Rattus norvegicus Sushi domain containing 2 (Susd2) [A0A0G2K0Q8]

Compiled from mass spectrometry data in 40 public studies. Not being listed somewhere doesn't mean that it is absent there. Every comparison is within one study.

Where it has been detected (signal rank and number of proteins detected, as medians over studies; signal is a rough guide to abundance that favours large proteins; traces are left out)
• urine; rank 220 of 1900 (1 study)
• kidney tubules; rank 490 of 5900 (1 study)
• intestinal fluid; rank 150 of 480 (1 study)
• glomerulus; rank 600 of 6200 (1 study)
• trigeminal ganglion; rank 560 of 4800 (1 study)
• lung; rank 810 of 7600 (2 studies, 660 to 950)
• kidney; rank 750 of 6200 (4 studies, 600 to 780)
• spinal cord; rank 910 of 6700 (2 studies, 480 to 1300)
• neurointermediate lobe of pituitary; rank 1400 of 7400 (2 studies, 1000 to 1900)
• spinal dorsal horn; rank 700 of 1700 (1 study)
• submandibular gland; rank 1200 of 4700 (1 study)
• cochlea; rank 900 of 2000 (1 study)
• bronchoalveolar lavage fluid; rank 700 of 1100 (1 study)
• prostate; rank 1400 of 3900 (1 study)
• left ventricle; rank 1700 of 5400 (1 study)
• right ventricle; rank 1800 of 5300 (1 study)
• biotube graft; rank 980 of 1600 (1 study)
• INS-1E cells; rank 2700 of 10000 (1 study)
• medial prefrontal cortex; rank 1800 of 4500 (1 study)
• heart; rank 1800 of 4400 (4 studies, 1400 to 2900)
• medial amygdala; rank 1900 of 4500 (1 study)
• nucleus accumbens; rank 2300 of 5900 (2 studies, 2100 to 2400)
• frontal cortex; rank 2300 of 5800 (2 studies, 1900 to 2700)
• hippocampus; rank 2200 of 4800 (6 studies, 1900 to 2600)
• right atrium; rank 2500 of 5700 (1 study)
• heart left ventricle; rank 2000 of 3300 (1 study)
• bone marrow mesenchymal stromal cells; rank 3000 of 7300 (1 study)
• neocortex; rank 2200 of 3300 (1 study)
• left atrium; rank 2900 of 5600 (1 study)
• heart primordium; rank 5000 of 7200 (1 study)

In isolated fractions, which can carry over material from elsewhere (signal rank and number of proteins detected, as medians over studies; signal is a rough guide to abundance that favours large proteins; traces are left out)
• INS-1E cells, nucleus; rank 1700 of 9300 (1 study)

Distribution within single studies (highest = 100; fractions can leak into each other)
• left ventricle 100, right ventricle 98, right atrium 51, left atrium 23
• kidney 100, lung 88, skeletal muscle 11, testis 7
• microvascular fragment spheroids 100, angiotumoroids 19
• fractions of INS-1E cells: nucleus 100, whole 41, membranes 27, cytoplasm 11

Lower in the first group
• angiotumoroid (tumor cells plus microvascular fragments) vs microvascular fragment spheroid [angiotumoroids of primary rat breast tumor cells co-cultured with adipose-derived microvascular fragments in low-attachment culture vs spheroids of rat adipose-derived microvascular fragments grown in low-attachment culture]: 5-fold (n=4)
• 3D spheroid culture vs 2D monolayer culture [primary cells from DMBA-induced mammary tumours of female Wistar rats, expanded in culture]: 2.5-fold (n=5)

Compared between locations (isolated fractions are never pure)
• cytoplasm vs total lysate [Rattus norvegicus INS-1E cells]: 5.2-fold lower (n=3)
• membrane fraction vs total lysate [Rattus norvegicus INS-1E cells]: 1.8-fold lower (n=3)
• nucleus vs total lysate [Rattus norvegicus INS-1E cells]: 2.3-fold higher (n=3)
• kidney vs liver [Rattus norvegicus]: quantified only in kidney (n=3)
• left atrium vs left ventricle [heart tissue of rats]: 3.2-fold lower (n=3)
• right atrium vs right ventricle [heart tissue of rats]: 1.9-fold lower (n=3)
• leg muscle vs kidney [Rattus norvegicus]: 8.4-fold lower (n=4)
• testis vs kidney [Rattus norvegicus]: 14-fold lower (n=4)